**Oryza sativa F-ATPase gamma subunit (Os07g0513000) [Q84NW1]**

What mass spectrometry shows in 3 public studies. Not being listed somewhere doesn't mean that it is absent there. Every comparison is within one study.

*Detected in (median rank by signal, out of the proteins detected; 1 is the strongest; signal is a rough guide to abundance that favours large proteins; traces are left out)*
- shoot — rank 190 of 4300 (1 study)
- shoot (Oryza sativa with Rhizoctonia solani) — rank 190 of 4300 (1 study)
- leaf (Oryza sativa with Schizotetranychus oryzae) — rank 150 of 510 (1 study)

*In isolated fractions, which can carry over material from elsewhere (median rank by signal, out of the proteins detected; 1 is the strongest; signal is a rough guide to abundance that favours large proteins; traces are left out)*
- chloroplasts, membranes — rank 21 of 440 (1 study)
- shoot, extracellular vesicles (Oryza sativa with Rhizoctonia solani) — rank 200 of 3300 (1 study)
- shoot, extracellular vesicles — rank 270 of 3900 (1 study)